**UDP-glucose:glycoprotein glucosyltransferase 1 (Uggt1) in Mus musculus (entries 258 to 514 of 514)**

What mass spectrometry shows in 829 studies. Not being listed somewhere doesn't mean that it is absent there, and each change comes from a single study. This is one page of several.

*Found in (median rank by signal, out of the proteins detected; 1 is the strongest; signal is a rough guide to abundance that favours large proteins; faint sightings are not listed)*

jejunum; #1200 of 5400 (3 studies, 920 to 1900)
intestinal crypts; #980 of 3800 (2 studies, 840 to 1100)
primary neurons; #1500 of 9200 (1 study)
intestinal crypt (Paneth cell-enriched); #510 of 1000 (1 study)
triceps brachii muscle; #740 of 2000 (1 study)
cortical GFP-negative cells; #1000 of 3900 (2 studies, 670 to 1400)
paw skin; #1400 of 6900 (2 studies)
muscle-tendon junction; #980 of 3400 (1 study)
pluripotent stem cells; #1400 of 7000 (1 study)
cortical neurons; #1200 of 4900 (9 studies, middle half 360 to 1400)
forebrain excitatory neurons; #1200 of 4700 (1 study)
prefrontal cortex; #1300 of 5600 (4 studies, 410 to 1500)
C2C12 myotubes; #1000 of 3700 (4 studies, 740 to 1800)
gastrocnemius muscle; #1000 of 3800 (4 studies, 950 to 1200)
small mesenteric artery; #560 of 1100 (1 study)
trachea; #620 of 1300 (1 study)
inhibitory forebrain neurons; #1100 of 3800 (1 study)
heart infarct border zone; #940 of 2900 (1 study)
back skin dermis; #760 of 1900 (1 study)
BV-2 cells; #1400 of 6000 (5 studies, 930 to 1500)
saliva; #930 of 2700 (1 study)
hippocampal slice culture; #750 of 1800 (1 study)
medial prefrontal cortex; #870 of 2400 (1 study)
immortalized bone marrow-derived macrophages; #1200 of 4800 (4 studies, 620 to 1400)
cultured hippocampal neurons; #1200 of 4400 (1 study)
activated T cells; #860 of 2300 (1 study)
kidney (Mus musculus with Mouse kidney parvovirus); #820 of 2100 (1 study)
heart left ventricle; #1200 of 4200 (5 studies, 560 to 1900)
AML12 cells; #1200 of 4100 (3 studies, 720 to 1300)
colonic mucus; #710 of 1500 (1 study)
quadriceps muscle; #1000 of 3100 (3 studies, 370 to 1000)
colon tuft cells; #530 of 830 (1 study)
oocytes; #990 of 2800 (6 studies, 230 to 2900)
ventral tegmental area; #1100 of 3200 (1 study)
neural progenitor cells; #1300 of 4600 (2 studies, 930 to 1600)
lung endothelial cells; #570 of 900 (1 study)
flexor digitorum brevis muscle; #770 of 1700 (1 study)
tail tendon; #910 of 2300 (1 study)
retina; #1100 of 3100 (13 studies, middle half 720 to 1300)
brain; #1400 of 5300 (40 studies, middle half 940 to 1900)
primary hepatocytes; #1400 of 4900 (2 studies, 990 to 1800)
brown adipose tissue; #1400 of 4700 (8 studies, middle half 1000 to 1600)
heart; #1300 of 4000 (28 studies, middle half 1100 to 1800)
tibialis anterior muscle; #1100 of 2500 (2 studies, 890 to 1200)
cochlea; #830 of 1500 (1 study)
brainstem; #1500 of 5000 (2 studies, 1500 to 1600)
intestinal villus; #700 of 1000 (1 study)
right ventricle; #1600 of 4900 (3 studies, 1100 to 2000)
kidney tubules; #1700 of 6100 (2 studies, 1400 to 2000)
dentate gyrus; #1500 of 4700 (1 study)
mast cells; #1800 of 6600 (1 study)
induced regulatory T cells; #1400 of 3800 (1 study)
left ventricle; #1600 of 4800 (5 studies, 1100 to 2300)
glomerulus; #1500 of 4200 (5 studies, 500 to 2700)
ear dermis; #1000 of 2000 (1 study)
cerebral cortex; #1600 of 4800 (14 studies, middle half 1000 to 2100)
hippocampus; #1500 of 4400 (36 studies, middle half 1200 to 2000)
abscess interface (Mus musculus with Staphylococcus aureus); #1100 of 2200 (1 study)
pancreatic cancer organoids; #1600 of 5100 (1 study)
small cell lung cancer cells; #1800 of 5700 (1 study)
corpus callosum; #1700 of 5100 (2 studies, 1700 to 1800)
cerebellum; #1800 of 5500 (9 studies, middle half 1700 to 2000)
kidney cortex; #1100 of 1800 (1 study)
Pfa1 embryonic fibroblasts; #1100 of 1900 (1 study)
morula; #1700 of 4300 (2 studies, 1500 to 2000)
pancreatic ductal adenocarcinoma xenograft (Homo sapiens with Mus musculus); #1400 of 2800 (1 study)
RIL-175 cells; #1200 of 1900 (1 study)
LSK hematopoietic stem and progenitor cells; #1000 of 1500 (1 study)
hippocampal CA pyramidal cell layer; #1700 of 3800 (1 study)
dentate gyrus granule cell layer; #1700 of 3700 (1 study)
lung tumor-derived cells; #1200 of 1800 (1 study)
circle of Willis; #1900 of 4000 (1 study)
hypothalamus; #2400 of 6200 (6 studies, 1400 to 3200)
frontal cortex; #2300 of 5400 (2 studies, 2000 to 2600)
cortex; #2300 of 5400 (2 studies, 1200 to 3300)
8-cell embryo; #2000 of 3900 (2 studies, 1600 to 2300)
striatum; #2400 of 5700 (7 studies, 770 to 2600)
oocytes and preimplantation embryos; #1600 of 2600 (1 study)
midbrain; #2300 of 5100 (1 study)
late 2-cell embryo; #2400 of 5200 (2 studies, 2300 to 2500)
spinal cord; #1900 of 3400 (4 studies, 1400 to 2700)
olfactory bulb; #2000 of 3600 (3 studies, 1400 to 2500)
mammary xenograft tumor (Homo sapiens with Mus musculus); #3900 of 8100 (1 study)

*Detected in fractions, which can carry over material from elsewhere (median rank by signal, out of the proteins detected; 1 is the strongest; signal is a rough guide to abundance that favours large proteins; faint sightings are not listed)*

embryonic fibroblasts, membranes; #53 of 3700 (1 study)
placenta, extracellular vesicles; #35 of 1200 (1 study)
primary myoblasts, cytoplasm; #73 of 3800 (1 study)
splenic dendritic cells, intracellular compartment; #49 of 1500 (1 study)
bone marrow, membranes; #160 of 8500 (1 study)
small intestinal epithelial cells, membranes; #150 of 6400 (1 study)
gastrocnemius muscle, soluble fraction; #170 of 4300 (1 study)
lung, extracellular vesicles; #150 of 2600 (1 study)
pancreas, soluble fraction; #200 of 4000 (1 study)
J774 macrophages, light membranes; #180 of 3100 (1 study)
adipocytes, extracellular vesicles; #140 of 1800 (1 study)
primary hepatocytes, culture medium; #200 of 2900 (1 study)
primary hepatocytes, insoluble fraction; #180 of 2200 (1 study)
embryonic stem cells, nucleus; #260 of 4200 (1 study)
brain, membranes; #250 of 3900 (3 studies, 200 to 870)
mesothelial cells, membranes; #310 of 6000 (1 study)
M1 myeloid leukemia cells, cell surface; #140 of 990 (1 study)
brain endothelial cells, extracellular vesicles; #320 of 4900 (1 study)
bone marrow-derived macrophages, phagosomes; #210 of 2100 (1 study)
intestinal organoids, mitochondria; #270 of 2700 (1 study)
kidney, extracted fraction; #270 of 2300 (1 study)
heart, membranes; #410 of 4900 (1 study)
C2C12 cells, cytoplasm; #490 of 6900 (1 study)
skeletal muscle, integral membranes; #200 of 1100 (1 study)
hepatic stellate cells, membranes; #380 of 3900 (1 study)
cerebral cortex, synaptoneurosomes; #580 of 8600 (1 study)
MC38 cells, culture medium; #270 of 1800 (1 study)
urinary bladder, integral membranes; #290 of 1800 (1 study)
3T3-J2 fibroblasts, culture medium; #240 of 1100 (1 study)
kidney, integral membranes; #300 of 1700 (1 study)
brain endothelial cells, culture medium; #360 of 2000 (1 study)
liver, cytoplasm; #660 of 6600 (1 study)
lung, integral membranes; #390 of 2200 (1 study)
brain, synaptic vesicles; #470 of 3100 (1 study)
cancer-associated fibroblasts, culture medium; #500 of 3400 (1 study)
E0771 LM2 cells, plasma membrane; #520 of 3300 (1 study)
liver, post-nuclear supernatant; #560 of 3800 (1 study)
8661 pancreatic cancer cells, culture medium; #480 of 2600 (1 study)
Engelbreth-Holm-Swarm sarcoma, extracellular matrix; #390 of 1600 (1 study)
Neuro-2a cells, soluble fraction; #360 of 1300 (1 study)
GT1-7 cells, mitochondria; #600 of 3400 (1 study)
bone marrow-derived dendritic cells, phagosomes; #480 of 2300 (1 study)
GT1-7 cells, light organelle pellet; #610 of 3500 (1 study)
brain, extracellular vesicles; #560 of 2900 (2 studies, 190 to 930)
small intestinal epithelial cells, cytosol; #740 of 4900 (1 study)
retina, membranes; #690 of 4200 (1 study)
iKras PDAC cells, OOPS organic phase; #570 of 2800 (1 study)
lung, nuclear extract; #940 of 7400 (1 study)
retina outer nuclear layer, outer nuclear layer; #630 of 3200 (1 study)
brain and spinal cord, myelin; #740 of 4400 (1 study)
embryonic stem cells, cytosol; #650 of 3300 (1 study)
liver, mitochondria; #540 of 2200 (3 studies, 380 to 570)
iKras PDAC cells, RNA-bound proteins (OOPS interface); #630 of 2600 (1 study)
hippocampus, synaptosomes; #860 of 4800 (3 studies, 680 to 2300)
hepatic stellate cells, cytosol; #750 of 3100 (1 study)
brain microvessels, microvascular fragments; #1300 of 9100 (1 study)
tail tendon, soluble fraction; #690 of 2600 (1 study)
heart left ventricle, soluble fraction; #840 of 3800 (1 study)
cortical cultures, culture medium (Mus musculus with Human alphaherpesvirus 1); #720 of 2600 (1 study)
brain, nucleus; #780 of 3100 (1 study)
T-cell blasts, exosomes; #800 of 3100 (1 study)
brown adipose tissue, mitochondria; #940 of 4300 (1 study)
brown adipocytes, mitochondria; #830 of 3200 (1 study)
skeletal muscle, soluble fraction; #810 of 3100 (1 study)
9091 pancreatic cancer cells, culture medium; #760 of 2700 (1 study)
bone marrow neutrophils, neutrophil extracellular traps (Mus musculus with SFTS virus); #960 of 4200 (1 study)
retina photoreceptor segments, photoreceptor segments; #820 of 3000 (1 study)
spinal cord, insoluble fraction; #990 of 3800 (1 study)
C2C12 cells, nucleus; #1200 of 5800 (1 study)
liver, nuclear extract; #1300 of 6500 (1 study)
gonadal white adipocytes, culture medium; #1400 of 6900 (1 study)
bone marrow neutrophils, neutrophil extracellular traps; #1200 of 4600 (1 study)
cerebral cortex, synaptosomes; #1500 of 6400 (2 studies, 710 to 2300)
stem cells, chromatin; #1300 of 4600 (1 study)
MH-S cells, extracellular vesicles; #1200 of 4300 (1 study)
cortical neuron soma, soma; #1500 of 5800 (1 study)
bone marrow, cytoplasm; #1800 of 7300 (1 study)
kidney, nuclear extract; #2000 of 7200 (1 study)
striatum, synaptosomes; #2300 of 7800 (1 study)

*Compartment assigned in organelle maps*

endoplasmic reticulum; cortical neurons, primary neurons
endoplasmic reticulum and golgi apparatus; E14TG2a cells

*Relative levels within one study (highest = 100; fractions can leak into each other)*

right atrium 100, left atrium 93, right ventricle 73, left ventricle 48
liver 100, kidney 53, brain 47
lung 100, spleen 77, thymus 73, kidney 30
MII oocytes 100, late 1-cell embryo 76, late 2-cell embryo 31
MII oocytes 100, late 1-cell embryo 70, blastocyst 68, morula 35, down to 4-cell embryo 19
cultured microglia 100, microglia 54, BV-2 cells 39
liver 100, kidney 76, brain 57
large intestine 100, lung 88, stomach 81, gonadal adipose tissue 80, down to heart 34
sciatic nerve 100, dorsal root ganglion 93, paw skin 14, dorsal spinal cord 8
fractions of neural stem cells: nucleus 100, whole 96, cytosol 39
fractions of 4T1 cells: motile vesicles 100, 2800 g pellet 25, blebbisomes 20, large extracellular vesicles 9, down to small extracellular vesicles 2

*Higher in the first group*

3T3-L1 adipocytes differentiated in culture | Lactobacillus reuteri lysate vs untreated, day 8 of differentiation | 1.5x (n=4)
aorta segments of adult male Ldlr-/- mice | angiotensin II infusion vs saline | 2.1x (n=48)
aorta of Ldlr-deficient mice | high-fat diet vs regular chow diet, 3 months | 1.5x (n=4)
aorta of Ldlr-deficient mice | high-fat diet vs regular chow diet, 6 months | 1.5x (n=4)
mouse embryonic fibroblasts and early iPSC colonies during reprogramming with Yamanaka factors | CYLD-deficient vs wild-type, day 3 of reprogramming | 1.9x (n=3)
mouse embryonic fibroblasts and early iPSC colonies during reprogramming with Yamanaka factors | CYLD-deficient vs wild-type, day 4 of reprogramming | 1.7x (n=3)
epididymal visceral white adipose tissue of mice | 8 weeks high-fat diet vs 8 weeks regular chow | 1.5x (n=5)
heart tissue of mice | heterozygous Chchd10 mutant knock-in vs wild type | 1.4x (n=4)
mouse HL-1 cardiomyocyte cells | hypoxia (10% O2) 24 h vs normoxia | 1.6x (n=3)
mouse HL-1 cardiomyocyte cells | hypoxia (10% O2) 48 h vs normoxia | 1.6x (n=3)
kidney of adult mice | unilateral ureteral obstruction vs sham operation | 6.4x (n=5)
mitochondria isolated from liver of adult C3H/HeJ mice | DEN-induced tumor vs saline-treated liver | 2.3x (n=8)
mitochondria isolated from liver of adult C3H/HeJ mice | DEN-induced tumor vs nontumor tissue of DEN-treated mice | 2.7x (n=9)
livers of adult female mice after 24 h fasting | hepatocyte Tsc1 knockout with RagA GTP vs wild type | 1.4x (n=4)
cytoplasmic fraction of livers from 3-month-old C57BL/6 mice | hepatocyte-specific Atg7 knockout vs control | 2.4x
cytoplasmic fraction of livers from 3-month-old C57BL/6 mice | hepatocyte Atg7 knockout with p62 S351A vs control | 2.1x
cytoplasmic fraction of livers from 3-month-old C57BL/6 mice | hepatocyte Atg7 knockout with p62 T352A vs control | 1.9x
cultured primary mouse mast cells | IgE, IL-4 and IL-33 vs untreated | 1.6x (n=4)
mouse NIH-3T3 fibroblasts | valinomycin with oleic acid vs valinomycin alone | 2x (n=3)
oocytes isolated from mouse ovaries | postnatal day 15 vs day 10 | 1.8x (n=6)
islets of Langerhans from young adult mice | beta-cell Atg7 knockout vs littermate control | 1.9x (n=3)
sorted male germ cells from mouse testis | zygotene vs leptotene spermatocytes | 1.6x (n=3)

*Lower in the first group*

primary B cells from mouse lymph nodes, activated in culture | LPS + IL-4 stimulation vs naive | 1.6x (n=3)
primary B cells from mouse lymph nodes | activated vs naive | 1.7x (n=3)
CD19+ B cells sorted from lymph nodes of adult C57BL/6 mice | LPS and IL-4 (24 h) vs naive | 1.6x (n=3)
B cells purified from lymph nodes of adult C57BL/6 mice | anti-CD40 + IL-4 (40 h) vs naive | 1.9x (n=3)
B cells purified from lymph nodes of adult C57BL/6 mice | anti-IgM (40 h) vs naive | 2.2x (n=3)
B cells purified from lymph nodes of adult C57BL/6 mice | anti-IgM + anti-CD40 (40 h) vs naive | 2.3x (n=3)
B cells purified from lymph nodes of adult C57BL/6 mice | anti-IgM + anti-CD40 + IL-4 (40 h) vs naive | 2.4x (n=3)
B cells purified from lymph nodes of adult C57BL/6 mice | anti-IgM + IL-4 (40 h) vs naive | 2.5x (n=3)
CD8+ T cells from wild-type mice | CD3/CD28 stimulation for 48 h vs not stimulated, Foxk1 knockout | 1.8x (n=4)
mouse embryonic stem cells (E14TG2a) differentiated towards epiblast-like cells | 48 h of epiblast-like cell induction vs untreated | 1.6x (n=4)
mouse embryonic stem cells (E14TG2a) differentiated towards epiblast-like cells | 72 h of epiblast-like cell induction vs untreated | 1.8x (n=4)
mouse E14Tg2a embryonic stem cells | serum/LIF steady state vs 2iL ground state | 1.6x (n=3)
mouse E14Tg2a embryonic stem cells | epiblast-like stem cells (72 h) vs 2iL ground state | 1.6x (n=3)
mouse E14Tg2a embryonic stem cells | 2iL to serum/LIF for 3 days vs 2iL | 1.5x (n=3)
mouse E14Tg2a embryonic stem cells | 2iL to serum/LIF for 7 days vs 2iL | 1.6x (n=3)
epiblast-like cells differentiated for 48 h from mouse J1 embryonic stem cells vs naive mouse J1 embryonic stem cells cultured in 2i/LIF | epiblast-like cells (48 h differentiation) vs naive embryonic stem cells, both wild type | 1.8x (n=3)
late 2-cell embryos of B6D2F1 mice vs late 1-cell embryos of B6D2F1 mice | late 2-cell embryos vs late 1-cell embryos | 2.4x (n=2)
mouse oocytes and preimplantation embryos | late 2-cell embryo vs late 1-cell embryo | 3.1x (n=3)
liver of mice | liver-specific Lonp1 knockout vs wild type | 1.5x (n=3)
quiescent primary lung fibroblasts from mice, grown to confluence in culture | 32 °C vs 37 °C, both in 350 mOsm/l medium | 1.4x (n=2)
oocyte-like cells (mini-oocytes) induced in culture from mouse embryonic stem cells vs fully grown oocytes collected from ovaries of mice | 4F mini-oocytes (day 21) vs in vivo fully grown oocytes | 1.7x (n=3)
oocyte-like cells (mini-oocytes) induced in culture from mouse embryonic stem cells vs fully grown oocytes collected from ovaries of mice | 8F mini-oocytes (day 21) vs in vivo fully grown oocytes | 1.6x (n=3)
naive CD4+ T cells purified from spleens of mice | 24 h activation with anti-CD3/CD28 vs resting, young mice | 1.6x (n=3)
mouse NIH-3T3 fibroblasts | valinomycin vs vehicle | 2.4x (n=3)
prostate tissue of mice | hormone pellet (8 weeks) vs untreated | 1.6x (n=7)
phagosomes isolated from RAW264.7 mouse macrophages | IFN-γ activation vs resting | 1.7x (n=3)

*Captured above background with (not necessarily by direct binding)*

streptavidin pull-downs of V5-FZD4-BioID from mouse bEnd.3 brain endothelial cells vs streptavidin pull-downs of GFP-BioID from mouse bEnd.3 brain endothelial cells | FZD4-BioID pull-down vs GFP-BioID pull-down | 3.8x (n=2)
streptavidin pull-downs of biotinylated proteins from BV-2 mouse microglia expressing TurboID alone vs streptavidin pull-downs of biotinylated proteins from untransduced BV-2 mouse microglia | TurboID-expressing cells vs untransduced cells, both with biotin and PBS | quantified only in TurboID PBS (n=3)
Strep-Tactin pull-downs from short-term expanded primary CD4+ T cells of mice | CD5-OST pull-down vs wild-type control pull-down, anti-CD3 and anti-CD4 stimulation for 30 s | 3.5x (n=3)
Strep-Tactin pull-downs from short-term expanded primary CD4+ T cells of mice | CD5-OST pull-down vs wild-type control pull-down, anti-CD3 and anti-CD4 stimulation for 120 s | 3x (n=3)
Strep-Tactin pull-downs from short-term expanded primary CD4+ T cells of mice | CD5-OST pull-down vs wild-type control pull-down, anti-CD3 and anti-CD4 stimulation for 300 s | 5x (n=3)
affinity pull-downs from cultured mouse cells | wild-type bait pull-down vs control pull-down | 270x (n=3)
TurboID streptavidin pull-downs from mouse embryonic fibroblast cells | TurboID pull-down vs general negative control | 3.1x (n=5)
EU-RNA click-chemistry pull-downs from mouse embryonic stem cells | EU-labelled vs no-EU control, 2 h of NANOG degradation | 2.8x (n=3)
streptavidin pull-downs from mouse MuTuDC dendritic cells expressing TurboID-IRAP | biotin added vs no biotin, after yeast cell uptake | 16x (n=4)
streptavidin pull-downs from mouse N2a cells stably expressing myc-APEX2-CCNF | APEX2-CCNF biotinylation with biotin-phenol vs without biotin-phenol | 6.1x (n=3)
nucleic acid affinity pull-downs from lysates of mouse RAW 264.7 macrophages | poly(A:U) vs poly(U) | 2.9x (n=4)
pull-downs with biotinylated peptides from sciatic nerve axoplasm of mice | R3 peptide pull-down vs A3 control peptide pull-down | quantified only in R3 peptide (n=3)

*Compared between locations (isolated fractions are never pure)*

extracellular vesicles from mouse 4T1 breast cancer cells | MoVes vs small EVs | 54x higher (n=3)
extracellular vesicles from mouse 4T1 breast cancer cells | MoVes vs large EVs | 9.7x higher (n=3)
Mus musculus brain | pericentric heterochromatin vs whole nuclei, brain | 72x lower (n=3)
Mus musculus | brain capillary fraction vs whole brain lysate | 1.7x higher (n=4)
Mus musculus | isolated brain endothelial cells vs full brain tissue | 3.6x higher (n=4)
Mus musculus | secretory progenitors and deep crypt secretory cells vs stem cells | 1.9x higher (n=3)
Mus musculus | dorsal spinal cord vs dorsal root ganglia | 12x lower (n=6)
Mus musculus | kidney vs brain | 1.3x higher (n=2)
Mus musculus nuclear extract | kidney vs liver, ZT4 | 1.8x lower (n=3)
heart tissue of mice | left atrium vs left ventricle | 1.8x higher (n=3)
Mus musculus | liver vs brain | 2.1x higher (n=2)
Mus musculus | liver vs brain | 1.7x higher (n=2)
Mus musculus | lung vs kidney | 2.5x higher (n=3)
Mus musculus membranes | lung vs liver | 1.9x higher (n=3)
Mus musculus nuclear extract | lung vs liver, ZT7 | 2.1x higher (n=3)
mouse neural stem cells | nucleus vs cytosol | 2.4x higher (n=4)
Mus musculus | pDC vs cDC1 | 1.6x higher (n=4)
Mus musculus | pDC vs cDC2 | 1.9x higher (n=4)
Mus musculus T-cell blasts | TIS vs parental cell lysate | 6.4x lower (n=3)
Mus musculus T-cell blasts | TIS vs parental cell lysate | 2.9x lower (n=3)
Mus musculus T-cell blasts | exosomes vs parental cell lysate | 4.6x lower (n=3)
soleus muscle of mice, dissected into parts | tendon vs central muscle | 1.9x higher (n=4)